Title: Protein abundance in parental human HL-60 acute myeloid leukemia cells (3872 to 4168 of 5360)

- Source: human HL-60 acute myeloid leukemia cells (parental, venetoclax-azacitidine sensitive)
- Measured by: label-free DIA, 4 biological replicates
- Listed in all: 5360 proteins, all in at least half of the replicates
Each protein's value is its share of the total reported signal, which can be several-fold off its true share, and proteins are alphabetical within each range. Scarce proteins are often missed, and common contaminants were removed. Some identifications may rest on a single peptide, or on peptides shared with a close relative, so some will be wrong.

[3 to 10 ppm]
- ABR (Active breakpoint cluster region-related protein) [Q12979]
- ACOT9 (Acyl-coenzyme A thioesterase 9, mitochondrial) [Q9Y305]
- ACTG1 (Actin, cytoplasmic 2) [P63261]
- AFDN (Afadin) [P55196]
- AFG2B (ATPase family gene 2 protein homolog B) [Q9BVQ7]
- AGL (Glycogen debranching enzyme) [P35573]
- AIDA (Axin interactor, dorsalization-associated protein) [Q96BJ3]
- AKAP8L (A-kinase anchor protein 8-like) [Q9ULX6]
- AKT1 (RAC-alpha serine/threonine-protein kinase) [P31749]
- ALAD (Delta-aminolevulinic acid dehydratase) [P13716]
- ALDOB (Fructose-bisphosphate aldolase B) [P05062]
- ALG1 (Chitobiosyldiphosphodolichol beta-mannosyltransferase) [Q9BT22]
- ALG10/ALG10B (Dol-P-Glc:Glc(2)Man(9)GlcNAc(2)-PP-Dol alpha-1,2-glucosyltransferase) [Q5BKT4]
- ANAPC16 (Anaphase-promoting complex subunit 16) [Q96DE5]
- AP3S2/ARPIN (AP-3 complex subunit sigma-2) [P59780]
- AP4B1 (AP-4 complex subunit beta-1) [Q9Y6B7]
- AP5Z1 (AP-5 complex subunit zeta-1) [O43299]
- APBB1IP (Amyloid beta A4 precursor protein-binding family B member 1-interacting protein) [Q7Z5R6]
- APP (Amyloid-beta precursor protein) [P05067]
- ARK2N (Protein ARK2N) [Q96B23]
- ARL2BP (ADP-ribosylation factor-like protein 2-binding protein) [Q9Y2Y0]
- ARMC8 (Armadillo repeat-containing protein 8) [Q8IUR7]
- ATE1 (Arginyl-tRNA--protein transferase 1) [O95260]
- ATG5 (Autophagy protein 5) [Q9H1Y0]
- ATP2C1 (Calcium-transporting ATPase type 2C member 1) [P98194]
- ATP9B (Probable phospholipid-transporting ATPase IIB) [O43861]
- BAG1 (BAG family molecular chaperone regulator 1) [Q99933]
- BAG5 (BAG family molecular chaperone regulator 5) [Q9UL15]
- BCLAF1 (Bcl-2-associated transcription factor 1) [Q9NYF8]
- BECN1 (Beclin-1) [Q14457]
- BOLA3 (BolA-like protein 3) [Q53S33]
- BUD13 (BUD13 homolog) [Q9BRD0]
- BZW1 (eIF5-mimic protein 2) [Q7L1Q6]
- C15orf40 (UPF0235 protein C15orf40) [Q8WUR7]
- C16orf54 (Transmembrane protein C16orf54) [Q6UWD8]
- C1orf50 (Uncharacterized protein C1orf50) [Q9BV19]
- CAMK2G (Calcium/calmodulin-dependent protein kinase type II subunit gamma) [Q13555]
- CARD8 (Caspase recruitment domain-containing protein 8) [Q9Y2G2]
- CAS1_BOVIN (Contaminant #3)
- CBFA2T3 (Protein CBFA2T3) [O75081]
- CCDC47 (PAT complex subunit CCDC47) [Q96A33]
- CCDC91 (Coiled-coil domain-containing protein 91) [Q7Z6B0]
- CCNT1 (Cyclin-T1) [O60563]
- CD37 (Leukocyte antigen CD37) [P11049]
- CD48 (CD48 antigen) [P09326]
- CENPB (Major centromere autoantigen B) [P07199]
- CENPL (Centromere protein L) [Q8N0S6]
- CENPP (Centromere protein P) [Q6IPU0]
- CEP41 (Centrosomal protein of 41 kDa) [Q9BYV8]
- CEP55 (Centrosomal protein of 55 kDa) [Q53EZ4]
- CHTF18 (Chromosome transmission fidelity protein 18 homolog) [Q8WVB6]
- CMIP (C-Maf-inducing protein) [Q8IY22]
- CNN3 (Calponin-3) [Q15417]
- COPA (Coatomer subunit alpha) [P53621]
- COX19 (Cytochrome c oxidase assembly protein COX19) [Q49B96]
- CR1 (Complement receptor type 1) [P17927]
- CRLF3 (Cytokine receptor-like factor 3) [Q8IUI8]
- DCAF1 (DDB1- and CUL4-associated factor 1) [Q9Y4B6]
- DCP1B (mRNA-decapping enzyme 1B) [Q8IZD4]
- DCP2 (m7GpppN-mRNA hydrolase) [Q8IU60]
- DHRS4 (Dehydrogenase/reductase SDR family member 4) [Q9BTZ2]
- DHX36 (ATP-dependent DNA/RNA helicase DHX36) [Q9H2U1]
- DMXL2 (DmX-like protein 2) [Q8TDJ6]
- DNAJA3 (DnaJ homolog subfamily A member 3, mitochondrial) [Q96EY1]
- DNAJC10 (DnaJ homolog subfamily C member 10) [Q8IXB1]
- DNAJC12 (DnaJ homolog subfamily C member 12) [Q9UKB3]
- DNLZ (DNL-type zinc finger protein) [Q5SXM8]
- DPH1 (2-(3-amino-3-carboxypropyl)histidine synthase subunit 1) [Q9BZG8]
- DPY19L1 (Protein C-mannosyl-transferase DPY19L1) [Q2PZI1]
- ECD (Protein ecdysoneless homolog) [O95905]
- EEF1D (Elongation factor 1-delta) [P29692]
- EEF2K (Eukaryotic elongation factor 2 kinase) [O00418]
- EIF2D (Eukaryotic translation initiation factor 2D) [P41214]
- ELP4 (Elongator complex protein 4) [Q96EB1]
- ENG (Endoglin) [P17813]
- EPS15L1 (Epidermal growth factor receptor substrate 15-like 1) [Q9UBC2]
- ERCC4 (DNA repair endonuclease XPF) [Q92889]
- ERG28 (Ergosterol biosynthetic protein 28 homolog) [Q9UKR5]
- ESYT2 (Extended synaptotagmin-2) [A0FGR8]
- ETV3 (ETS translocation variant 3) [P41162]
- F8A1 (40-kDa huntingtin-associated protein) [P23610]
- FAM133B/FAM133A (Protein FAM133B) [Q5BKY9]
- FAM76A (Protein FAM76A) [Q8TAV0]
- FAM83D (Protein FAM83D) [Q9H4H8]
- FER (Tyrosine-protein kinase Fer) [P16591]
- FLII (Protein flightless-1 homolog) [Q13045]
- FYB1 (FYN-binding protein 1) [O15117]
- GABARAP (Gamma-aminobutyric acid receptor-associated protein) [O95166]
- GCAT (2-amino-3-ketobutyrate coenzyme A ligase, mitochondrial) [O75600]
- GFI1 (Zinc finger protein Gfi-1) [Q99684]
- GGACT (Gamma-glutamylaminecyclotransferase) [Q9BVM4]
- GK/GK3 (Glycerol kinase) [P32189]
- GLT8D1 (Glycosyltransferase 8 domain-containing protein 1) [Q68CQ7]
- GMEB1 (Glucocorticoid modulatory element-binding protein 1) [Q9Y692]
- GMPR2 (GMP reductase 2) [Q9P2T1]
- GNG10 (Guanine nucleotide-binding protein G(I)/G(S)/G(O) subunit gamma-10) [P50151]
- GRSF1 (G-rich sequence factor 1) [Q12849]
- GSTM5 (Glutathione S-transferase Mu 5) [P46439]
- H3-3A (Histone H3.3) [P84243]
- HACD2 (Very-long-chain (3R)-3-hydroxyacyl-CoA dehydratase 2) [Q6Y1H2]
- HACL1 (2-hydroxyacyl-CoA lyase 1) [Q9UJ83]
- HDAC6 (Protein deacetylase HDAC6) [Q9UBN7]
- HECTD3 (E3 ubiquitin-protein ligase HECTD3) [Q5T447]
- HERC2 (E3 ubiquitin-protein ligase HERC2) [O95714]
- HJURP (Holliday junction recognition protein) [Q8NCD3]
- HSDL1 (Inactive hydroxysteroid dehydrogenase-like protein 1) [Q3SXM5]
- HSF1 (Heat shock factor protein 1) [Q00613]
- HSH2D (Hematopoietic SH2 domain-containing protein) [Q96JZ2]
- ICOSLG (ICOS ligand) [O75144]
- IGFBP2 (Insulin-like growth factor-binding protein 2) [P18065]
- IL4 (Interleukin-4) [P05112]
- INIP (SOSS complex subunit C) [Q9NRY2]
- INPP5K (Inositol polyphosphate 5-phosphatase K) [Q9BT40]
- INTS9 (Integrator complex subunit 9) [Q9NV88]
- IPO11 (Importin-11) [Q9UI26]
- IRF2BP2 (Interferon regulatory factor 2-binding protein 2) [Q7Z5L9]
- ISCA2 (Iron-sulfur cluster assembly 2 homolog, mitochondrial) [Q86U28]
- ITPK1 (Inositol-tetrakisphosphate 1-kinase) [Q13572]
- JAK1 (Tyrosine-protein kinase JAK1) [P23458]
- KANSL1 (KAT8 regulatory NSL complex subunit 1) [Q7Z3B3]
- KHDC4 (KH homology domain-containing protein 4) [Q7Z7F0]
- KHDRBS3 (KH domain-containing, RNA-binding, signal transduction-associated protein 3) [O75525]
- KIN (DNA/RNA-binding protein KIN17) [O60870]
- KNSTRN (Small kinetochore-associated protein) [Q9Y448]
- KPTN (KICSTOR complex protein kaptin) [Q9Y664]
- KRAS (GTPase KRas) [P01116]
- LIN7A (Protein lin-7 homolog A) [O14910]
- LIN7C (Protein lin-7 homolog C) [Q9NUP9]
- LLGL1 (Lethal(2) giant larvae protein homolog 1) [Q15334]
- LMAN2L (VIP36-like protein) [Q9H0V9]
- LPGAT1 (Acyl-CoA:lysophosphatidylglycerol acyltransferase 1) [Q92604]
- LRP1 (Prolow-density lipoprotein receptor-related protein 1) [Q07954]
- LZTFL1 (Leucine zipper transcription factor-like protein 1) [Q9NQ48]
- MAGEB1 (Melanoma-associated antigen B1) [P43366]
- MAGED1 (Melanoma-associated antigen D1) [Q9Y5V3]
- MAN1A2 (Mannosyl-oligosaccharide 1,2-alpha-mannosidase IB) [O60476]
- MAP7D1 (MAP7 domain-containing protein 1) [Q3KQU3]
- MARCHF5 (E3 ubiquitin-protein ligase MARCHF5) [Q9NX47]
- MCRIP2 (MAPK regulated corepressor interacting protein 2) [Q9BUT9]
- MCU (Calcium uniporter protein, mitochondrial) [Q8NE86]
- MED26 (Mediator of RNA polymerase II transcription subunit 26) [O95402]
- MED9 (Mediator of RNA polymerase II transcription subunit 9) [Q9NWA0]
- MEF2D (Myocyte-specific enhancer factor 2D) [Q14814]
- MICAL1 ([F-actin]-monooxygenase MICAL1) [Q8TDZ2]
- MLKL (Mixed lineage kinase domain-like protein) [Q8NB16]
- MORC2 (ATPase MORC2) [Q9Y6X9]
- MRPL4 (Large ribosomal subunit protein uL4m) [Q9BYD3]
- MRPL51 (Large ribosomal subunit protein mL51) [Q4U2R6]
- MRPS18C (Small ribosomal subunit protein bS18m) [Q9Y3D5]
- MRTFA (Myocardin-related transcription factor A) [Q969V6]
- MTCH1 (Mitochondrial carrier homolog 1) [Q9NZJ7]
- MTFR2 (Mitochondrial fission regulator 2) [Q6P444]
- MZT2A (Mitotic-spindle organizing protein 2A) [Q6P582]
- NAA38 (N-alpha-acetyltransferase 38, NatC auxiliary subunit) [Q9BRA0]
- NAF1 (H/ACA ribonucleoprotein complex non-core subunit NAF1) [Q96HR8]
- NAPG (Gamma-soluble NSF attachment protein) [Q99747]
- NCF1B/NCF1C/NCF1 (Putative neutrophil cytosol factor 1B) [A6NI72]
- NDOR1 (NADPH-dependent diflavin oxidoreductase 1) [Q9UHB4]
- NDUFAF7 (Protein arginine methyltransferase NDUFAF7, mitochondrial) [Q7L592]
- NEIL3 (Endonuclease 8-like 3) [Q8TAT5]
- NFATC2IP (NFATC2-interacting protein) [Q8NCF5]
- NFKB2 (Nuclear factor NF-kappa-B p100 subunit) [Q00653]
- NFS1 (Cysteine desulfurase) [Q9Y697]
- NFYC (Nuclear transcription factor Y subunit gamma) [Q13952]
- NHLRC2 (NHL repeat-containing protein 2) [Q8NBF2]
- NIF3L1 (NIF3-like protein 1) [Q9GZT8]
- NME2P1 (Putative nucleoside diphosphate kinase) [O60361]
- NOL8 (Nucleolar protein 8) [Q76FK4]
- NOMO1 (BOS complex subunit NOMO1) [Q15155]
- NRDE2 (Nuclear exosome regulator NRDE2) [Q9H7Z3]
- NSF (Vesicle-fusing ATPase) [P46459]
- NSMCE4A (Non-structural maintenance of chromosomes element 4 homolog A) [Q9NXX6]
- NSRP1 (Nuclear speckle splicing regulatory protein 1) [Q9H0G5]
- NT5C3A (Cytosolic 5'-nucleotidase 3A) [Q9H0P0]
- NUCB1 (Nucleobindin-1) [Q02818]
- OIP5 (Protein Mis18-beta) [O43482]
- ORC4 (Origin recognition complex subunit 4) [O43929]
- OTUD5 (OTU domain-containing protein 5) [Q96G74]
- OXSM (3-oxoacyl-[acyl-carrier-protein] synthase, mitochondrial) [Q9NWU1]
- PAN2 (PAN2-PAN3 deadenylation complex catalytic subunit PAN2) [Q504Q3]
- PAN3 (PAN2-PAN3 deadenylation complex subunit PAN3) [Q58A45]
- PCYOX1 (Prenylcysteine oxidase 1) [Q9UHG3]
- PDK1 ([Pyruvate dehydrogenase (acetyl-transferring)] kinase isozyme 1, mitochondrial) [Q15118]
- PDLIM5 (PDZ and LIM domain protein 5) [Q96HC4]
- PEA15 (Astrocytic phosphoprotein PEA-15) [Q15121]
- PIK3CA (Phosphatidylinositol 4,5-bisphosphate 3-kinase catalytic subunit alpha isoform) [P42336]
- PINX1 (PIN2/TERF1-interacting telomerase inhibitor 1) [Q96BK5]
- PIP5K1A (Phosphatidylinositol 4-phosphate 5-kinase type-1 alpha) [Q99755]
- PITRM1 (Presequence protease, mitochondrial) [Q5JRX3]
- PLEKHA2 (Pleckstrin homology domain-containing family A member 2) [Q9HB19]
- PNKD (Probable thioesterase PNKD) [Q8N490]
- POLR1H (DNA-directed RNA polymerase I subunit RPA12) [Q9P1U0]
- POLR2J (DNA-directed RNA polymerase II subunit RPB11-a) [P52435]
- POP4 (Ribonuclease P protein subunit p29) [O95707]
- PRNP (Major prion protein) [P04156]
- PRPF18 (Pre-mRNA-splicing factor 18) [Q99633]
- PRPF6 (Pre-mRNA-processing factor 6) [O94906]
- PRR12 (Proline-rich protein 12) [Q9ULL5]
- PRRC1 (Protein PRRC1) [Q96M27]
- PSAP (Prosaposin) [P07602]
- PSMD5 (26S proteasome non-ATPase regulatory subunit 5) [Q16401]
- PTTG1 (Securin) [O95997]
- PTTG1IP (Pituitary tumor-transforming gene 1 protein-interacting protein) [P53801]
- QPCTL (Glutaminyl-peptide cyclotransferase-like protein) [Q9NXS2]
- RAD51 (DNA repair protein RAD51 homolog 1) [Q06609]
- RAD51C (DNA repair protein RAD51 homolog 3) [O43502]
- RARS2 (Probable arginine--tRNA ligase, mitochondrial) [Q5T160]
- RELCH (RAB11-binding protein RELCH) [Q9P260]
- RFK (Riboflavin kinase) [Q969G6]
- RIF1 (Telomere-associated protein RIF1) [Q5UIP0]
- RMC1 (Regulator of MON1-CCZ1 complex) [Q96DM3]
- RRP12 (RRP12-like protein) [Q5JTH9]
- S100A6 (Protein S100-A6) [P06703]
- SCD5 (Stearoyl-CoA desaturase 5) [Q86SK9]
- SCRN3 (Secernin-3) [Q0VDG4]
- SDHAF3 (Succinate dehydrogenase assembly factor 3, mitochondrial) [Q9NRP4]
- SDHC (Succinate dehydrogenase cytochrome b560 subunit, mitochondrial) [Q99643]
- SDSL (Serine dehydratase-like) [Q96GA7]
- SECISBP2 (Selenocysteine insertion sequence-binding protein 2) [Q96T21]
- SELENOO (Protein adenylyltransferase SelO, mitochondrial) [Q9BVL4]
- SERINC1 (Serine incorporator 1) [Q9NRX5]
- SFT2D2 (Vesicle transport protein SFT2B) [O95562]
- SGPP1 (Sphingosine-1-phosphate phosphatase 1) [Q9BX95]
- SH3GL1 (Endophilin-A2) [Q99961]
- SLAIN1 (SLAIN motif-containing protein 1) [Q8ND83]
- SLC12A2 (Solute carrier family 12 member 2) [P55011]
- SLC15A4 (Solute carrier family 15 member 4) [Q8N697]
- SLC25A36/SLC25A33 (Solute carrier family 25 member 36) [Q96CQ1]
- SMARCD1 (SWI/SNF-related matrix-associated actin-dependent regulator of chromatin subfamily D member 1) [Q96GM5]
- SMARCE1 (SWI/SNF-related matrix-associated actin-dependent regulator of chromatin subfamily E member 1) [Q969G3]
- SMTN (Smoothelin) [P53814]
- SNRNP48 (U11/U12 small nuclear ribonucleoprotein 48 kDa protein) [Q6IEG0]
- SPPL2A (Signal peptide peptidase-like 2A) [Q8TCT8]
- SRP54 (Signal recognition particle subunit SRP54) [P61011]
- STAP1 (Signal-transducing adaptor protein 1) [Q9ULZ2]
- STEEP1 (STING ER exit protein) [Q9H5V9]
- STK38L (Serine/threonine-protein kinase 38-like) [Q9Y2H1]
- SUMO1 (Small ubiquitin-related modifier 1) [P63165]
- SVIL (Supervillin) [O95425]
- SYNGR1 (Synaptogyrin-1) [O43759]
- TAF9 (Transcription initiation factor TFIID subunit 9) [Q16594]
- TARS3 (Threonine--tRNA ligase 2, cytoplasmic) [A2RTX5]
- TATDN1 (Deoxyribonuclease TATDN1) [Q6P1N9]
- TBC1D10A (TBC1 domain family member 10A) [Q9BXI6]
- TBP (TATA-box-binding protein) [P20226]
- TCF25 (Ribosome quality control complex subunit TCF25) [Q9BQ70]
- TDG (G/T mismatch-specific thymine DNA glycosylase) [Q13569]
- TFPT (TCF3 fusion partner) [P0C1Z6]
- TGOLN2 (Trans-Golgi network integral membrane protein 2) [O43493]
- THEM5 (Acyl-coenzyme A thioesterase THEM5) [Q8N1Q8]
- TIMM22 (Mitochondrial import inner membrane translocase subunit Tim22) [Q9Y584]
- TLN2 (Talin-2) [Q9Y4G6]
- TMEM70 (Transmembrane protein 70, mitochondrial) [Q9BUB7]
- TNFAIP1 (BTB/POZ domain-containing adapter for CUL3-mediated RhoA degradation protein 2) [Q13829]
- TNFAIP8 (Tumor necrosis factor alpha-induced protein 8) [O95379]
- TNRC6A (Trinucleotide repeat-containing gene 6A protein) [Q8NDV7]
- TNRC6B (Trinucleotide repeat-containing gene 6B protein) [Q9UPQ9]
- TOR1AIP2 (Torsin-1A-interacting protein 2, isoform IFRG15) [Q9H496]
- TRAFD1 (TRAF-type zinc finger domain-containing protein 1) [O14545]
- TRMT10A (tRNA methyltransferase 10 homolog A) [Q8TBZ6]
- TSPYL1 (Testis-specific Y-encoded-like protein 1) [Q9H0U9]
- TSR3 (18S rRNA aminocarboxypropyltransferase) [Q9UJK0]
- TTC33 (Tetratricopeptide repeat protein 33) [Q6PID6]
- TUBB8 (Tubulin beta-8 chain) [Q3ZCM7]
- TUBE1 (Tubulin epsilon chain) [Q9UJT0]
- UBE2L6 (Ubiquitin/ISG15-conjugating enzyme E2 L6) [O14933]
- UBIAD1 (UbiA prenyltransferase domain-containing protein 1) [Q9Y5Z9]
- UNC45A (Protein unc-45 homolog A) [Q9H3U1]
- UNC93B1 (Protein unc-93 homolog B1) [Q9H1C4]
- UQCC6 (Ubiquinol-cytochrome c reductase complex assembly factor 6) [Q69YU5]
- UTP15 (U3 small nucleolar RNA-associated protein 15 homolog) [Q8TED0]
- VAV3 (Guanine nucleotide exchange factor VAV3) [Q9UKW4]
- VBP1 (Prefoldin subunit 3) [P61758]
- VIPAS39 (Spermatogenesis-defective protein 39 homolog) [Q9H9C1]
- VIPR2 (Vasoactive intestinal polypeptide receptor 2) [P41587]
- VMA22 (Vacuolar ATPase assembly protein VMA22) [Q96NT0]
- VPS33B (Vacuolar protein sorting-associated protein 33B) [Q9H267]
- VPS50 (Syndetin) [Q96JG6]
- VPS51 (Vacuolar protein sorting-associated protein 51 homolog) [Q9UID3]
- WASHC4 (WASH complex subunit 4) [Q2M389]
- WDR17 (WD repeat-containing protein 17) [Q8IZU2]
- WDR45B (WD repeat domain phosphoinositide-interacting protein 3) [Q5MNZ6]
- WDR73 (Integrator complex assembly factor WDR73) [Q6P4I2]
- WRN (Bifunctional 3'-5' exonuclease/ATP-dependent helicase WRN) [Q14191]
- WT1 (Wilms tumor protein) [P19544]
- WWP2 (NEDD4-like E3 ubiquitin-protein ligase WWP2) [O00308]
- XPC (DNA repair protein complementing XP-C cells) [Q01831]
- XPNPEP1 (Xaa-Pro aminopeptidase 1) [Q9NQW7]
- ZBTB7A (Zinc finger and BTB domain-containing protein 7A) [O95365]
- ZC3H13 (Zinc finger CCCH domain-containing protein 13) [Q5T200]
- ZCCHC9 (Zinc finger CCHC domain-containing protein 9) [Q8N567]
- ZCRB1 (Zinc finger CCHC-type and RNA-binding motif-containing protein 1) [Q8TBF4]
- ZDHHC20 (Palmitoyltransferase ZDHHC20) [Q5W0Z9]
- ZFAND2B (AN1-type zinc finger protein 2B) [Q8WV99]
- ZFAND5 (AN1-type zinc finger protein 5) [O76080]
- ZNF318 (Zinc finger protein 318) [Q5VUA4]
- ZNF609 (Zinc finger protein 609) [O15014]